PSMA6, Proteasome subunit alpha type-6 in Bos taurus [Q2YDE4]

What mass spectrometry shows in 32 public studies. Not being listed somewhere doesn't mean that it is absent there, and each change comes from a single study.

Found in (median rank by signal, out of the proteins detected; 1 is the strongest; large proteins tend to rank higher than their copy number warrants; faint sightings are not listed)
  submandibular gland — no. 180 of 3100 (1 study)
  liver — no. 180 of 720 (1 study)
  testis — no. 640 of 4400 (1 study)
  cumulus cells — no. 460 of 2100 (1 study)
  sperm — no. 420 of 1700 (3 studies, 400 to 440)
  blood serum — no. 210 of 400 (1 study)
  corpus luteum — no. 450 of 1700 (1 study)
  kidney — no. 780 of 5200 (1 study)
  arcuate nucleus — no. 720 of 4300 (1 study)
  anterior pituitary — no. 680 of 3800 (1 study)
  skeletal muscle — no. 350 of 940 (1 study)
  granulosa cells — no. 740 of 4100 (1 study)
  rumen epithelium — no. 640 of 3000 (1 study)
  rumen wall — no. 320 of 560 (1 study)
  longissimus thoracis muscle — no. 340 of 600 (1 study)
  milk somatic cells — no. 580 of 1500 (1 study)
  MDBK cells — no. 930 of 3100 (1 study)
  oocytes — no. 480 of 840 (1 study)
  myoblasts — no. 1200 of 4800 (1 study)
  MDBK cells (Bos taurus with Caprine alphaherpesvirus 1) — no. 960 of 3100 (1 study)
  4-6 cell embryo — no. 790 of 1600 (1 study)
  vitreous humor — no. 670 of 1200 (1 study)
  8-12 cell embryo — no. 850 of 1600 (1 study)
  blastocyst — no. 1000 of 2200 (2 studies)
  cerebral cortex — no. 840 of 1200 (1 study)
  embryo — no. 1200 of 1700 (1 study)

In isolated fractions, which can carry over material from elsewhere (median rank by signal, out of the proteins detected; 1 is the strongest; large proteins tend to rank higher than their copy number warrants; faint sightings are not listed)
  fetal bovine serum, small extracellular vesicles — no. 90 of 800 (1 study)
  liver, membranes — no. 200 of 1000 (1 study)
  endometrium, decellularized extracellular matrix — no. 300 of 1900 (1 study)
  oviduct, decellularized extracellular matrix — no. 360 of 2500 (1 study)
  ovarian medulla, decellularized extracellular matrix — no. 400 of 2200 (1 study)
  uterine fluid, extracellular vesicles — no. 390 of 1600 (2 studies, 300 to 470)
  lens cortex, insoluble fraction — no. 350 of 1200 (1 study)
  seminal plasma, extracellular vesicles — no. 490 of 1800 (1 study)
  ovarian cortex, decellularized extracellular matrix — no. 560 of 1900 (1 study)

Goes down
  small extracellular vesicles isolated by ultracentrifugation from foetal bovine serum; heat inactivation after EV depletion vs no heat inactivation: 3.9x (n=3)
  small extracellular vesicles isolated by ultracentrifugation from foetal bovine serum; heat inactivation after EV depletion vs heat inactivation before EV depletion: 2x (n=3)

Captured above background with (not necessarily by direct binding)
  immunoprecipitates from bovine testis; anti-PA200 pull-down vs OX8 control antibody pull-down: 40x (n=4)
  immunoprecipitates from bovine testis; MCP21 (anti-alpha2) pull-down vs OX8 control antibody pull-down: 190x (n=4)
  immunoprecipitates from bovine testis; anti-alpha4s pull-down vs OX8 control antibody pull-down: 58x (n=4)

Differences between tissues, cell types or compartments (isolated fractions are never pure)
  insoluble fraction of lens cortex fiber cells from bovine lenses; outer cortex region 1 vs outer cortex region 2: 1.7x lower (n=4)
  Bos taurus decellularized extracellular matrix; ovarian cortex vs ovarian medulla: 1.6x lower (n=10)